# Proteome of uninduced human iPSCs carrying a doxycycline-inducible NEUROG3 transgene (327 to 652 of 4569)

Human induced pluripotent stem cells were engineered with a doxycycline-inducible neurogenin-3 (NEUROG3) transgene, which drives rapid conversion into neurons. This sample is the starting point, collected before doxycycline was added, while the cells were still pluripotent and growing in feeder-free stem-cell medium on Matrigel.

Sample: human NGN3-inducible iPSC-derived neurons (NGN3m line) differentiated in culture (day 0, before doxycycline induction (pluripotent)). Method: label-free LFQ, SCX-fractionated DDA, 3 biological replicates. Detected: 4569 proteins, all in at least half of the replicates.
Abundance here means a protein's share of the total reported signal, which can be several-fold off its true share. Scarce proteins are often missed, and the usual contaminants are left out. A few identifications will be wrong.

gene	share (ppm)	detected_in
CLTC	560	3/3
FEN1	560	3/3
PRDX5	560	3/3
LSM2	560	3/3
NUDT21	560	3/3
PRMT1	560	3/3
SLC25A3	560	3/3
ALDOC	560	3/3
CPSF6	550	3/3
COX7A2	550	3/3
ARF1/ARF3	540	3/3
RCC2	540	3/3
LARS1	540	3/3
COX5A	540	3/3
PPA1	540	3/3
SHMT2	540	3/3
RPL13	540	3/3
RSL1D1	540	3/3
CTSD	540	3/3
COX5B	540	3/3
PSMB1	530	3/3
PSMA4	530	3/3
NONO	530	3/3
VIM	520	3/3
DDX6	520	3/3
TIMM13	520	3/3
PSMB5	510	3/3
NHERF1	510	3/3
RUVBL1	510	3/3
TXNDC5	510	3/3
CAP1	510	3/3
SAFB	510	3/3
EPRS1	500	3/3
PRKDC	500	3/3
GLRX3	500	3/3
MCM7	500	3/3
CNN3	500	3/3
SCD	500	3/3
RPL34	500	3/3
TAGLN	500	3/3
RPA3	490	3/3
PSME3	490	3/3
DNAJA1	490	3/3
PCBP3	490	3/3
RANGAP1	490	3/3
TARS1	490	3/3
APRT	480	3/3
PGRMC1	480	3/3
SKP1	480	3/3
HSPH1	480	3/3
RPS11	480	3/3
GLO1	480	3/3
RPL8	480	3/3
RARS1	480	3/3
NUTF2	480	3/3
ARHGDIA	480	3/3
EIF4A3	470	3/3
ATP5PD	470	3/3
HSPA1B/HSPA1A	470	3/3
EIF2S3/EIF2S3B	470	3/3
YWHAB	470	3/3
VAPB	470	3/3
CALU	470	3/3
ACOT7	470	3/3
KIFC1	470	3/3
PSMC3	470	3/3
SNRPD2	460	3/3
SSRP1	460	3/3
ACTR3	460	3/3
DDX1	460	3/3
TXNDC17	460	3/3
RAB11B/RAB11A	460	3/3
ATP5F1C	460	3/3
STRAP	460	3/3
RTCB	460	3/3
CAPRIN1	460	3/3
SF3B3	450	3/3
MAP4K4	450	3/3
RPS20	450	3/3
KHSRP	450	3/3
RALY	440	3/3
DEK	440	3/3
CTSC	440	3/3
PPP1CB	440	3/3
EIF2S2	440	3/3
DHCR24	440	3/3
NPC2	440	3/3
MTPN	440	3/3
GNB1	440	3/3
CS	430	3/3
JPT1	430	3/3
RPL26L1/RPL26	430	3/3
DUT	430	3/3
CLIC4	430	3/3
ASNS	430	3/3
SNRPF	430	3/3
PPP2CA	430	3/3
TOP1	430	3/3
ATP1A1	420	3/3
RPL36	420	3/3
RNMT	420	3/3
EIF4G1	420	3/3
MCM3	420	3/3
MACROH2A1	420	3/3
RCN1	420	3/3
DSTN	420	3/3
DHX15	410	3/3
EIF3M	410	3/3
ANXA5	410	3/3
SEPTIN2	410	3/3
TOMM40	410	3/3
TPT1	410	3/3
YARS1	400	3/3
SDF2L1	400	3/3
CBX5	400	3/3
FBL	400	3/3
WDR1	400	3/3
PRPF19	400	3/3
A0A0J9YVP6	400	3/3
FKBP1A	400	3/3
PSMD1	400	3/3
MYH10	400	3/3
MSH6	400	3/3
TOMM22	390	3/3
PODXL	390	3/3
SND1	390	3/3
YBX1	390	3/3
EIF3K	390	3/3
NARS1	390	3/3
ATP2A2	390	3/3
NUDC	390	3/3
KARS1	390	3/3
PNP	380	3/3
RTRAF	380	3/3
EIF3B	380	3/3
AARS1	380	3/3
MARCKSL1	380	3/3
ATIC	380	3/3
TXNL1	370	3/3
SUGT1	370	3/3
DDX18	370	3/3
RBM8A	370	3/3
CYB5B	370	3/3
ATP5PO	370	3/3
DDT/DDTL	370	3/3
BCCIP	370	3/3
FLNB	370	3/3
PABPN1	370	3/3
CNDP2	370	3/3
SUPT16H	360	3/3
HNRNPUL1	360	3/3
H3-7	360	3/3
PHB2	360	3/3
ALDH7A1	360	3/3
CTNNA1	360	3/3
FGF2	360	3/3
EDF1	360	3/3
HSD17B4	360	3/3
ALDH1B1	360	3/3
CCAR2	360	3/3
FKBP3	360	3/3
FDFT1	360	3/3
CAND1	360	3/3
EIF3A	360	3/3
DDX3X	360	3/3
XPO1	350	3/3
PSMA2	350	3/3
NEDD8	350	3/3
CSTB	350	3/3
RAD23B	350	3/3
CTBP2	350	3/3
UQCRC1	350	3/3
RHOA	350	3/3
ELAVL1	350	3/3
SRSF3	350	3/3
ETF1	350	3/3
TOP2A	350	3/3
GTF2I	350	3/3
BCAT1	340	3/3
EBNA1BP2	340	3/3
SLC39A14	340	3/3
CD2AP	340	3/3
GLOD4	340	3/3
RCOR1	340	3/3
CAPZA1	340	3/3
WARS1	340	3/3
EIF4G2	340	3/3
MANF	340	3/3
NAP1L4	340	3/3
SNRPC	340	3/3
SF3A1	340	3/3
MAPRE1	330	3/3
TPM2	330	3/3
DAZAP1	330	3/3
CLTA	330	3/3
VAT1	330	3/3
PSMC6	330	3/3
MCM6	330	3/3
PSMA1	330	3/3
ACAA2	330	3/3
SF3B4	330	3/3
BTF3L4	330	3/3
GATD3	320	3/3
DPY30	320	3/3
SLC38A2	320	3/3
ANXA2/ANXA2P2	320	3/3
CDK1	320	3/3
EFTUD2	320	3/3
TARDBP	320	3/3
UMPS	320	3/3
NUDT5	310	3/3
NAMPT	310	3/3
ATP5MG	310	3/3
B4DLN1	310	3/3
EEF1E1	310	3/3
PLS3	310	3/3
RPN1	310	3/3
STOML2	310	3/3
USP10	310	3/3
PABPC4	310	3/3
GNAI2	310	3/3
ADSS2	310	3/3
SEPHS1	310	3/3
EIF5	310	3/3
SF3A3	300	3/3
RPL7L1	300	3/3
API5	300	3/3
CBS	300	3/3
CROCC	300	3/3
MAP4	300	3/3
SNRPA	300	3/3
PSMD3	300	3/3
DNAJA2	300	3/3
GARS1	300	3/3
UQCRB	300	3/3
ATP1A3	300	3/3
CUTA	300	3/3
EIF3C/EIF3CL	290	3/3
EIF3I	290	3/3
TNPO1	290	3/3
TOP2B	290	3/3
VSNL1	290	3/3
TMX1	290	3/3
PNN	290	3/3
GAR1	290	3/3
NAA50	290	3/3
EWSR1	290	3/3
ELOC	290	3/3
CENPQ	290	3/3
AHSA1	290	3/3
DDOST	290	3/3
RAP1B/RAP1BL	290	3/3
GCSH	290	3/3
BUB3	290	3/3
PFAS	290	3/3
UBE2I	280	3/3
ACTR2	280	3/3
TRAP1	280	3/3
SSBP1	280	3/3
VDAC3	280	3/3
STK26	280	3/3
MARCKS	280	3/3
PSMC2	280	3/3
NPEPPS	280	3/3
DDX39A	280	3/3
G3BP2	280	3/3
SLC2A3	280	3/3
CSDE1	280	3/3
RBM3	280	3/3
SEPTIN9	280	3/3
DLD	280	3/3
AIMP1	280	3/3
MTAP	270	3/3
DPPA4	270	3/3
SSR1	270	3/3
RAB6A	270	3/3
GTPBP4	270	3/3
PSMC5	270	3/3
IMMT	270	3/3
SALL2	270	3/3
OAT	270	3/3
GMPS	270	3/3
RRS1	270	3/3
H2AZ2/H2AZ1	270	3/3
PSMA3	270	3/3
EPCAM	270	3/3
RAB7A	270	3/3
TRA2B	270	3/3
VTA1	270	3/3
IQGAP1	270	3/3
SF3B1	270	3/3
MID1IP1	270	2/3
PSMC1	270	3/3
TFAM	270	3/3
ALDH18A1	260	3/3
SEPTIN7	260	3/3
RAB5C	260	3/3
ALDH9A1	260	3/3
EIF3F	260	3/3
RNPS1	260	3/3
RPL35	260	3/3
SPTAN1	260	3/3
SF3A2	260	3/3
HSPB1	260	3/3
AIMP2	260	3/3
SNRPD3	260	3/3
LTA4H	260	3/3
SLC1A5	260	3/3
TIMM44	260	3/3
NOP58	260	3/3
SMARCA4	260	3/3
FKBP8	260	3/3
KPNA3	260	3/3
ADAR	260	3/3
CD81	260	3/3
FKBP10	260	3/3
IDI1	250	3/3
SPTBN1	250	3/3
SRRM2	250	3/3
SLC7A3	250	3/3
PPT1	250	3/3
HINT1	250	3/3
TAF15	250	3/3
ECHS1	250	3/3
PSMD11	250	3/3
FH	250	3/3